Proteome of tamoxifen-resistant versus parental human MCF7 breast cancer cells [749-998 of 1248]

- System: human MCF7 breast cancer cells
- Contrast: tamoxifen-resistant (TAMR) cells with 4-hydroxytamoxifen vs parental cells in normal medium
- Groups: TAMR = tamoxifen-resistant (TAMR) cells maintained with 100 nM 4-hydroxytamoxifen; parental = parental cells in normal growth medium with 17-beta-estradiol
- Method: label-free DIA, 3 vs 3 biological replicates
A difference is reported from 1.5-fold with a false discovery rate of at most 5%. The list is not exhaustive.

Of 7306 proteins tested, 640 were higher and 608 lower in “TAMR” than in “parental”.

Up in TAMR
- PARP16 (Protein mono-ADP-ribosyltransferase PARP16) [Q8N5Y8] [1.8×, 3/3 agree]
- SQOR (Sulfide:quinone oxidoreductase, mitochondrial) [Q9Y6N5] [1.8×, 3/3 agree]
- STK39 (STE20/SPS1-related proline-alanine-rich protein kinase) [Q9UEW8] [1.8×, 3/3 agree]
- ITPRID2 (Protein ITPRID2) [P28290] [1.8×, 3/3 agree]
- ALAS1 (5-aminolevulinate synthase, non-specific, mitochondrial) [P13196] [1.8×, 3/3 agree]
- KCTD18 (BTB/POZ domain-containing protein KCTD18) [Q6PI47] [1.8×, 3/3 agree]
- KLHL7 (Kelch-like protein 7) [Q8IXQ5] [1.8×, 3/3 agree]
- FAM120C (Constitutive coactivator of PPAR-gamma-like protein 2) [Q9NX05] [1.8×, 3/3 agree]
- B3GLCT (Beta-1,3-glucosyltransferase) [Q6Y288] [1.8×, 3/3 agree]
- CDR2L (Cerebellar degeneration-related protein 2-like) [Q86X02] [1.8×, 3/3 agree]
- FAM120A (Constitutive coactivator of PPAR-gamma-like protein 1) [Q9NZB2] [1.8×, 3/3 agree]
- GOLPH3 (Golgi phosphoprotein 3) [Q9H4A6] [1.8×, 3/3 agree]
- MICOS10 (MICOS complex subunit MIC10) [Q5TGZ0] [1.8×, 3/3 agree]
- NFKBIL1 (NF-kappa-B inhibitor-like protein 1) [Q9UBC1] [1.8×, 3/3 agree]
- ECH1 (Delta(3,5)-Delta(2,4)-dienoyl-CoA isomerase, mitochondrial) [Q13011] [1.8×, 3/3 agree]
- COX18 (Cytochrome c oxidase assembly protein COX18, mitochondrial) [Q8N8Q8] [1.8×, 3/3 agree]
- SIVA1 (Apoptosis regulatory protein Siva) [O15304] [1.8×, 3/3 agree]
- SMDT1 (Essential MCU regulator, mitochondrial) [Q9H4I9] [1.8×, 3/3 agree]
- NDRG2 (Protein NDRG2) [Q9UN36] [1.8×, 3/3 agree]
- ANKRD44 (Serine/threonine-protein phosphatase 6 regulatory ankyrin repeat subunit B) [Q8N8A2] [1.8×, 3/3 agree]
- MAP1S (Microtubule-associated protein 1S) [Q66K74] [1.8×, 3/3 agree]
- TRMT2B (tRNA (uracil-5-)-methyltransferase homolog B) [Q96GJ1] [1.8×, 3/3 agree]
- RIPK2 (Receptor-interacting serine/threonine-protein kinase 2) [O43353] [1.8×, 3/3 agree]
- SLC66A3 (Solute carrier family 66 member 3) [Q8N755] [1.8×, 3/3 agree]
- TUBA8 (Tubulin alpha-8 chain) [Q9NY65] [1.8×, 3/3 agree]
- SDC1 (Syndecan-1) [P18827] [1.8×, 3/3 agree]
- SHROOM3 (Protein Shroom3) [Q8TF72] [1.8×, 3/3 agree]
- CDK5RAP2 (CDK5 regulatory subunit-associated protein 2) [Q96SN8] [1.8×, 3/3 agree]
- MTMR12 (Myotubularin-related protein 12) [Q9C0I1] [1.8×, 3/3 agree]
- PKN3 (Serine/threonine-protein kinase N3) [Q6P5Z2] [1.8×, 3/3 agree]
- STK26 (Serine/threonine-protein kinase 26) [Q9P289] [1.8×, 3/3 agree]
- SFT2D3 (Vesicle transport protein SFT2C) [Q587I9] [1.8×, 3/3 agree]
- WWC3 (Protein WWC3) [Q9ULE0] [1.8×, 3/3 agree]
- QDPR (Dihydropteridine reductase) [P09417] [1.8×, 3/3 agree]
- RICTOR (Rapamycin-insensitive companion of mTOR) [Q6R327] [1.8×, 3/3 agree]
- CHST14 (Carbohydrate sulfotransferase 14) [Q8NCH0] [1.8×, 3/3 agree]
- IGFBP2 (Insulin-like growth factor-binding protein 2) [P18065] [1.8×, 3/3 agree]
- HPRT1 (Hypoxanthine-guanine phosphoribosyltransferase) [P00492] [1.8×, 3/3 agree]
- ARRB1 (Beta-arrestin-1) [P49407] [1.8×, 3/3 agree]
- DDX19B (ATP-dependent RNA helicase DDX19B) [Q9UMR2] [1.8×, 3/3 agree]
- HDHD3 (Haloacid dehalogenase-like hydrolase domain-containing protein 3) [Q9BSH5] [1.8×, 3/3 agree]
- GCH1 (GTP cyclohydrolase 1) [P30793] [1.8×, 3/3 agree]
- TANC1 (Protein TANC1) [Q9C0D5] [1.8×, 3/3 agree]
- DOP1B (Protein DOP1B) [Q9Y3R5] [1.8×, 3/3 agree]
- POMGNT1 (Protein O-linked-mannose beta-1,2-N-acetylglucosaminyltransferase 1) [Q8WZA1] [1.8×, 3/3 agree]
- QKI (KH domain-containing RNA-binding protein QKI) [Q96PU8] [1.8×, 3/3 agree]
- ENOX2 (Ecto-NOX disulfide-thiol exchanger 2) [Q16206] [1.8×, 3/3 agree]
- GOT2 (Aspartate aminotransferase, mitochondrial) [P00505] [1.7×, 3/3 agree]
- EMD (Emerin) [P50402] [1.7×, 3/3 agree]
- KATNB1 (Katanin p80 WD40 repeat-containing subunit B1) [Q9BVA0] [1.7×, 3/3 agree]
- KIAA1217 (Sickle tail protein homolog) [Q5T5P2] [1.7×, 3/3 agree]
- YIF1B (Protein YIF1B) [Q5BJH7] [1.7×, 3/3 agree]
- SMURF2 (E3 ubiquitin-protein ligase SMURF2) [Q9HAU4] [1.7×, 3/3 agree]
- TATDN2 (3'-5' RNA nuclease TATDN2) [Q93075] [1.7×, 3/3 agree]
- C2CD2L (Phospholipid transfer protein C2CD2L) [O14523] [1.7×, 3/3 agree]
- PTDSS2 (Phosphatidylserine synthase 2) [Q9BVG9] [1.7×, 3/3 agree]
- KHNYN (Protein KHNYN) [O15037] [1.7×, 3/3 agree]
- ETFDH (Electron transfer flavoprotein-ubiquinone oxidoreductase, mitochondrial) [Q16134] [1.7×, 3/3 agree]
- AIFM2 (Ferroptosis suppressor protein 1) [Q9BRQ8] [1.7×, 3/3 agree]
- RMDN3 (Regulator of microtubule dynamics protein 3) [Q96TC7] [1.7×, 3/3 agree]
- SMIM11 (Small integral membrane protein 11) [P58511] [1.7×, 3/3 agree]
- ARHGAP18 (Rho GTPase-activating protein 18) [Q8N392] [1.7×, 3/3 agree]
- TINF2 (TERF1-interacting nuclear factor 2) [Q9BSI4] [1.7×, 3/3 agree]
- PDPR (Pyruvate dehydrogenase phosphatase regulatory subunit, mitochondrial) [Q8NCN5] [1.7×, 3/3 agree]
- COA5 (Cytochrome c oxidase assembly factor 5) [Q86WW8] [1.7×, 3/3 agree]
- FBXO4 (F-box only protein 4) [Q9UKT5] [1.7×, 3/3 agree]
- RPL36AL (Ribosomal protein eL42-like) [Q969Q0] [1.7×, 3/3 agree]
- SEC22B (Vesicle-trafficking protein SEC22b) [O75396] [1.7×, 3/3 agree]
- SGO1 (Shugoshin 1) [Q5FBB7] [1.7×, 3/3 agree]
- SLC25A4 (ADP/ATP translocase 1) [P12235] [1.7×, 3/3 agree]
- AMOTL1 (Angiomotin-like protein 1) [Q8IY63] [1.7×, 3/3 agree]
- UBL4A (Ubiquitin-like protein 4A) [P11441] [1.7×, 3/3 agree]
- BRD3 (Bromodomain-containing protein 3) [Q15059] [1.7×, 3/3 agree]
- EFHD1 (EF-hand domain-containing protein D1) [Q9BUP0] [1.7×, 3/3 agree]
- FOXM1 (Forkhead box protein M1) [Q08050] [1.7×, 3/3 agree]
- USP37 (Ubiquitin carboxyl-terminal hydrolase 37) [Q86T82] [1.7×, 3/3 agree]
- CPNE3 (Copine-3) [O75131] [1.7×, 3/3 agree]
- ARHGAP27 (Rho GTPase-activating protein 27) [Q6ZUM4] [1.7×, 3/3 agree]
- GPR107 (Protein GPR107) [Q5VW38] [1.7×, 3/3 agree]
- KATNA1 (Katanin p60 ATPase-containing subunit A1) [O75449] [1.7×, 3/3 agree]
- MICOS13 (MICOS complex subunit MIC13) [Q5XKP0] [1.7×, 3/3 agree]
- STX12 (Syntaxin-12) [Q86Y82] [1.7×, 3/3 agree]
- LIMK2 (LIM domain kinase 2) [P53671] [1.7×, 3/3 agree]
- WRN (Bifunctional 3'-5' exonuclease/ATP-dependent helicase WRN) [Q14191] [1.7×, 3/3 agree]
- PIGX (GPI alpha-1,4-mannosyltransferase I, stabilizing subunit) [Q8TBF5] [1.7×, 3/3 agree]
- SLC5A3 (Sodium/myo-inositol cotransporter) [P53794] [1.7×, 3/3 agree]
- SENP2 (Sentrin-specific protease 2) [Q9HC62] [1.7×, 3/3 agree]
- AKT1 (RAC-alpha serine/threonine-protein kinase) [P31749] [1.7×, 3/3 agree]
- ISCA1 (Iron-sulfur cluster assembly 1 homolog, mitochondrial) [Q9BUE6] [1.7×, 3/3 agree]
- FBXO2 (F-box only protein 2) [Q9UK22] [1.7×, 3/3 agree]
- MDC1 (Mediator of DNA damage checkpoint protein 1) [Q14676] [1.7×, 3/3 agree]
- RETREG1 (Reticulophagy regulator 1) [Q9H6L5] [1.7×, 3/3 agree]
- SIRT5 (NAD-dependent protein deacylase sirtuin-5, mitochondrial) [Q9NXA8] [1.7×, 3/3 agree]
- DNM1 (Dynamin-1) [Q05193] [1.7×, 3/3 agree]
- P2RX4 (P2X purinoceptor 4) [Q99571] [1.7×, 3/3 agree]
- COQ10B (Coenzyme Q-binding protein COQ10 homolog B, mitochondrial) [Q9H8M1] [1.7×, 3/3 agree]
- TMEM132A (Transmembrane protein 132A) [Q24JP5] [1.7×, 3/3 agree]
- STAT3 (Signal transducer and activator of transcription 3) [P40763] [1.7×, 3/3 agree]
- ATG9A (Autophagy-related protein 9A) [Q7Z3C6] [1.7×, 3/3 agree]
- ZHX3 (Zinc fingers and homeoboxes protein 3) [Q9H4I2] [1.7×, 3/3 agree]
- SIRT2 (NAD-dependent protein deacetylase sirtuin-2) [Q8IXJ6] [1.7×, 3/3 agree]
- NR2F2 (COUP transcription factor 2) [P24468] [1.7×, 3/3 agree]
- EPB41L4B (Band 4.1-like protein 4B) [Q9H329] [1.7×, 3/3 agree]
- GPS2 (G protein pathway suppressor 2) [Q13227] [1.7×, 3/3 agree]
- TRIM41 (E3 ubiquitin-protein ligase TRIM41) [Q8WV44] [1.7×, 3/3 agree]
- PGS1 (CDP-diacylglycerol--glycerol-3-phosphate 3-phosphatidyltransferase, mitochondrial) [Q32NB8] [1.7×, 3/3 agree]
- PTGR2 (Prostaglandin reductase 2) [Q8N8N7] [1.7×, 3/3 agree]
- NOL3 (Nucleolar protein 3) [O60936] [1.7×, 3/3 agree]
- MAN1A2 (Mannosyl-oligosaccharide 1,2-alpha-mannosidase IB) [O60476] [1.7×, 3/3 agree]
- TAF9B (Transcription initiation factor TFIID subunit 9B) [Q9HBM6] [1.7×, 3/3 agree]
- FBXW9 (F-box/WD repeat-containing protein 9) [Q5XUX1] [1.7×, 3/3 agree]
- ZNF385A (Zinc finger protein 385A) [Q96PM9] [1.7×, 3/3 agree]
- STEAP3 (Metalloreductase STEAP3) [Q658P3] [1.7×, 3/3 agree]
- ZNF131 (Zinc finger protein 131) [P52739] [1.7×, 3/3 agree]
- ZHX1 (Zinc fingers and homeoboxes protein 1) [Q9UKY1] [1.7×, 3/3 agree]
- GOLGA2 (Golgin subfamily A member 2) [Q08379] [1.7×, 3/3 agree]
- COBLL1 (Cordon-bleu protein-like 1) [Q53SF7] [1.7×, 3/3 agree]
- PLGRKT (Plasminogen receptor (KT)) [Q9HBL7] [1.6×, 3/3 agree]
- ICE1 (Little elongation complex subunit 1) [Q9Y2F5] [1.6×, 3/3 agree]
- TPRN (Taperin) [Q4KMQ1] [1.6×, 3/3 agree]
- MLF2 (Myeloid leukemia factor 2) [Q15773] [1.6×, 3/3 agree]
- C18orf32 (UPF0729 protein C18orf32) [Q8TCD1] [1.6×, 3/3 agree]
- CISD1 (CDGSH iron-sulfur domain-containing protein 1) [Q9NZ45] [1.6×, 3/3 agree]
- NUDT19 (Acyl-coenzyme A diphosphatase NUDT19) [A8MXV4] [1.6×, 3/3 agree]
- TXNDC16 (Thioredoxin domain-containing protein 16) [Q9P2K2] [1.6×, 3/3 agree]

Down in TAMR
- TSPAN6 (Tetraspanin-6) [O43657] [1.8×, 3/3 agree]
- RXRA (Retinoic acid receptor RXR-alpha) [P19793] [1.8×, 3/3 agree]
- GPRIN1 (G protein-regulated inducer of neurite outgrowth 1) [Q7Z2K8] [1.8×, 3/3 agree]
- PTPN18 (Tyrosine-protein phosphatase non-receptor type 18) [Q99952] [1.8×, 3/3 agree]
- R3HCC1L (Coiled-coil domain-containing protein R3HCC1L) [Q7Z5L2] [1.8×, 3/3 agree]
- PUM2 (Pumilio homolog 2) [Q8TB72] [1.8×, 3/3 agree]
- ETV6 (Transcription factor ETV6) [P41212] [1.7×, 3/3 agree]
- MLKL (Mixed lineage kinase domain-like protein) [Q8NB16] [1.7×, 3/3 agree]
- KNSTRN (Small kinetochore-associated protein) [Q9Y448] [1.7×, 3/3 agree]
- IFT52 (Intraflagellar transport protein 52 homolog) [Q9Y366] [1.7×, 3/3 agree]
- YAE1 (Protein YAE1 homolog) [Q9NRH1] [1.7×, 3/3 agree]
- SZRD1 (SUZ RNA-binding domain-containing) [Q7Z422] [1.7×, 3/3 agree]
- OVCA2 (Esterase OVCA2) [Q8WZ82] [1.7×, 3/3 agree]
- RBM38 (RNA-binding protein 38) [Q9H0Z9] [1.7×, 3/3 agree]
- METTL3 (N(6)-adenosine-methyltransferase catalytic subunit METTL3) [Q86U44] [1.7×, 3/3 agree]
- POLR1F (DNA-directed RNA polymerase I subunit RPA43) [Q3B726] [1.7×, 3/3 agree]
- KLC3 (Kinesin light chain 3) [Q6P597] [1.7×, 3/3 agree]
- CGREF1 (Cell growth regulator with EF hand domain protein 1) [Q99674] [1.7×, 3/3 agree]
- DNAAF5 (Dynein axonemal assembly factor 5) [Q86Y56] [1.7×, 3/3 agree]
- PLS3 (Plastin-3) [P13797] [1.7×, 3/3 agree]
- TEAD1 (Transcriptional enhancer factor TEF-1) [P28347] [1.7×, 3/3 agree]
- BRAT1 (Integrator complex assembly factor BRAT1) [Q6PJG6] [1.7×, 3/3 agree]
- FAM83B (Protein FAM83B) [Q5T0W9] [1.7×, 3/3 agree]
- CTIF (CBP80/20-dependent translation initiation factor) [O43310] [1.7×, 3/3 agree]
- LGALS3BP (Galectin-3-binding protein) [Q08380] [1.7×, 3/3 agree]
- LGALS3 (Galectin-3) [P17931] [1.7×, 3/3 agree]
- ATL2 (Atlastin-2) [Q8NHH9] [1.7×, 3/3 agree]
- CHLSN (Protein cholesin) [Q9BRJ6] [1.7×, 3/3 agree]
- FNTB (Protein farnesyltransferase subunit beta) [P49356] [1.7×, 3/3 agree]
- KNL1 (Outer kinetochore KNL1 complex subunit KNL1) [Q8NG31] [1.7×, 3/3 agree]
- PYGL (Glycogen phosphorylase, liver form) [P06737] [1.7×, 3/3 agree]
- MOV10 (Helicase MOV-10) [Q9HCE1] [1.7×, 3/3 agree]
- NHERF1 (Na(+)/H(+) exchange regulatory cofactor NHE-RF1) [O14745] [1.7×, 3/3 agree]
- PLEKHA6 (Pleckstrin homology domain-containing family A member 6) [Q9Y2H5] [1.7×, 3/3 agree]
- DUSP12 (Dual specificity protein phosphatase 12) [Q9UNI6] [1.7×, 3/3 agree]
- FNTA (Protein farnesyltransferase/geranylgeranyltransferase type-1 subunit alpha) [P49354] [1.7×, 3/3 agree]
- FERMT2 (Fermitin family homolog 2) [Q96AC1] [1.7×, 3/3 agree]
- GNAI2 (Guanine nucleotide-binding protein G(i) subunit alpha-2) [P04899] [1.7×, 3/3 agree]
- YBEY (Endoribonuclease YbeY) [P58557] [1.7×, 3/3 agree]
- ISOC1 (Isochorismatase domain-containing protein 1) [Q96CN7] [1.7×, 3/3 agree]
- HLA-C (HLA class I histocompatibility antigen, C alpha chain) [P10321] [1.7×, 3/3 agree]
- CAST (Calpastatin) [P20810] [1.7×, 3/3 agree]
- FAM168A (Protein FAM168A) [Q92567] [1.7×, 3/3 agree]
- PARD6B (Partitioning defective 6 homolog beta) [Q9BYG5] [1.7×, 3/3 agree]
- GRHL1 (Grainyhead-like protein 1 homolog) [Q9NZI5] [1.7×, 3/3 agree]
- RARA (Retinoic acid receptor alpha) [P10276] [1.7×, 3/3 agree]
- SPTAN1 (Spectrin alpha chain, non-erythrocytic 1) [Q13813] [1.7×, 3/3 agree]
- DHX57 (Putative ATP-dependent RNA helicase DHX57) [Q6P158] [1.7×, 3/3 agree]
- VAT1 (Synaptic vesicle membrane protein VAT-1 homolog) [Q99536] [1.7×, 3/3 agree]
- PDLIM1 (PDZ and LIM domain protein 1) [O00151] [1.7×, 3/3 agree]
- INSR (Insulin receptor) [P06213] [1.7×, 3/3 agree]
- PARVB (Beta-parvin) [Q9HBI1] [1.7×, 3/3 agree]
- RWDD2B (RWD domain-containing protein 2B) [P57060] [1.7×, 3/3 agree]
- MYADM (Myeloid-associated differentiation marker) [Q96S97] [1.7×, 3/3 agree]
- CARNMT1 (Carnosine N-methyltransferase) [Q8N4J0] [1.7×, 3/3 agree]
- PON2 (Serum paraoxonase/arylesterase 2) [Q15165] [1.7×, 3/3 agree]
- ZC3HC1 (Zinc finger C3HC-type protein 1) [Q86WB0] [1.7×, 3/3 agree]
- ENTPD2 (Ectonucleoside triphosphate diphosphohydrolase 2) [Q9Y5L3] [1.7×, 3/3 agree]
- RRM2 (Ribonucleoside-diphosphate reductase subunit M2) [P31350] [1.7×, 3/3 agree]
- DCAF15 (DDB1- and CUL4-associated factor 15) [Q66K64] [1.7×, 3/3 agree]
- METTL14 (N(6)-adenosine-methyltransferase non-catalytic subunit METTL14) [Q9HCE5] [1.7×, 3/3 agree]
- RPAP2 (Putative RNA polymerase II subunit B1 CTD phosphatase RPAP2) [Q8IXW5] [1.7×, 3/3 agree]
- ALG11 (GDP-Man:Man(3)GlcNAc(2)-PP-Dol alpha-1,2-mannosyltransferase) [Q2TAA5] [1.7×, 3/3 agree]
- SQSTM1 (Sequestosome-1) [Q13501] [1.7×, 3/3 agree]
- EPB41L1 (Band 4.1-like protein 1) [Q9H4G0] [1.7×, 3/3 agree]
- GNAI1 (Guanine nucleotide-binding protein G(i) subunit alpha-1) [P63096] [1.7×, 3/3 agree]
- TTC27 (Tetratricopeptide repeat protein 27) [Q6P3X3] [1.7×, 3/3 agree]
- IQGAP3 (Ras GTPase-activating-like protein IQGAP3) [Q86VI3] [1.7×, 3/3 agree]
- FAM83H (Protein FAM83H) [Q6ZRV2] [1.7×, 3/3 agree]
- ESYT1 (Extended synaptotagmin-1) [Q9BSJ8] [1.7×, 3/3 agree]
- EPS8L1 (Epidermal growth factor receptor kinase substrate 8-like protein 1) [Q8TE68] [1.7×, 3/3 agree]
- ITGA3 (Integrin alpha-3) [P26006] [1.7×, 3/3 agree]
- MGST1 (Microsomal glutathione S-transferase 1) [P10620] [1.6×, 3/3 agree]
- CD320 (CD320 antigen) [Q9NPF0] [1.6×, 3/3 agree]
- ATF7IP (Activating transcription factor 7-interacting protein 1) [Q6VMQ6] [1.6×, 3/3 agree]
- WDR75 (WD repeat-containing protein 75) [Q8IWA0] [1.6×, 3/3 agree]
- PDLIM5 (PDZ and LIM domain protein 5) [Q96HC4] [1.6×, 3/3 agree]
- H1-10 (Histone H1.10) [Q92522] [1.6×, 3/3 agree]
- HSCB (Iron-sulfur cluster co-chaperone protein HscB) [Q8IWL3] [1.6×, 3/3 agree]
- EPHX1 (Epoxide hydrolase 1) [P07099] [1.6×, 3/3 agree]
- NISCH (Nischarin) [Q9Y2I1] [1.6×, 3/3 agree]
- KCTD3 (BTB/POZ domain-containing protein KCTD3) [Q9Y597] [1.6×, 3/3 agree]
- DGKZ (Diacylglycerol kinase zeta) [Q13574] [1.6×, 3/3 agree]
- STMN1 (Stathmin) [P16949] [1.6×, 3/3 agree]
- PRKD3 (Serine/threonine-protein kinase D3) [O94806] [1.6×, 2/2 agree]
- RPAP1 (RNA polymerase II-associated protein 1) [Q9BWH6] [1.6×, 3/3 agree]
- PDIA6 (Protein disulfide-isomerase A6) [Q15084] [1.6×, 3/3 agree]
- CHAC2 (Glutathione-specific gamma-glutamylcyclotransferase 2) [Q8WUX2] [1.6×, 3/3 agree]
- PRKCZ (Protein kinase C zeta type) [Q05513] [1.6×, 3/3 agree]
- DAGLB (Diacylglycerol lipase-beta) [Q8NCG7] [1.6×, 3/3 agree]
- FLAD1 (FAD synthase) [Q8NFF5] [1.6×, 3/3 agree]
- SSH3 (Protein phosphatase Slingshot homolog 3) [Q8TE77] [1.6×, 3/3 agree]
- DGKH (Diacylglycerol kinase eta) [Q86XP1] [1.6×, 3/3 agree]
- DNAJA4 (DnaJ homolog subfamily A member 4) [Q8WW22] [1.6×, 3/3 agree]
- AMDHD2 (N-acetylglucosamine-6-phosphate deacetylase) [Q9Y303] [1.6×, 3/3 agree]
- SUGT1 (Protein SGT1 homolog) [Q9Y2Z0] [1.6×, 3/3 agree]
- TAF9 (Transcription initiation factor TFIID subunit 9) [Q16594] [1.6×, 3/3 agree]
- EPHB2 (Ephrin type-B receptor 2) [P29323] [1.6×, 2/2 agree]
- RABGAP1L (Rab GTPase-activating protein 1-like) [Q5R372] [1.6×, 3/3 agree]
- DMXL2 (DmX-like protein 2) [Q8TDJ6] [1.6×, 3/3 agree]
- FBXL18 (F-box/LRR-repeat protein 18) [Q96ME1] [1.6×, 3/3 agree]
- AGL (Glycogen debranching enzyme) [P35573] [1.6×, 3/3 agree]
- ELF2 (ETS-related transcription factor Elf-2) [Q15723] [1.6×, 3/3 agree]
- LAMP2 (Lysosome-associated membrane glycoprotein 2) [P13473] [1.6×, 3/3 agree]
- NVL (Nuclear valosin-containing protein-like) [O15381] [1.6×, 3/3 agree]
- NEMP1 (Nuclear envelope integral membrane protein 1) [O14524] [1.6×, 3/3 agree]
- BSG (Basigin) [P35613] [1.6×, 3/3 agree]
- WDR41 (WD repeat-containing protein 41) [Q9HAD4] [1.6×, 3/3 agree]
- CTPS2 (CTP synthase 2) [Q9NRF8] [1.6×, 3/3 agree]
- LTO1 (Protein LTO1 homolog) [Q8WV07] [1.6×, 3/3 agree]
- RNF126 (E3 ubiquitin-protein ligase RNF126) [Q9BV68] [1.6×, 3/3 agree]
- ABHD5 (1-acylglycerol-3-phosphate O-acyltransferase ABHD5) [Q8WTS1] [1.6×, 3/3 agree]
- TXLNG (Gamma-taxilin) [Q9NUQ3] [1.6×, 3/3 agree]
- TRAPPC2L (Trafficking protein particle complex subunit 2-like protein) [Q9UL33] [1.6×, 3/3 agree]
- OSTF1 (Osteoclast-stimulating factor 1) [Q92882] [1.6×, 3/3 agree]
- NPC1 (NPC intracellular cholesterol transporter 1) [O15118] [1.6×, 3/3 agree]
- ABCB8 (Mitochondrial potassium channel ATP-binding subunit) [Q9NUT2] [1.6×, 3/3 agree]
- KIF11 (Kinesin-like protein KIF11) [P52732] [1.6×, 3/3 agree]
- ATF7 (Cyclic AMP-dependent transcription factor ATF-7) [P17544] [1.6×, 3/3 agree]
- MYORG (Myogenesis-regulating glycosidase) [Q6NSJ0] [1.6×, 3/3 agree]
- TSPAN13 (Tetraspanin-13) [O95857] [1.6×, 3/3 agree]
- CBLB (E3 ubiquitin-protein ligase CBL-B) [Q13191] [1.6×, 3/3 agree]
- NMRK1 (Nicotinamide riboside kinase 1) [Q9NWW6] [1.6×, 3/3 agree]
- ARRB2 (Beta-arrestin-2) [P32121] [1.6×, 3/3 agree]
- B2M (Beta-2-microglobulin) [P61769] [1.6×, 3/3 agree]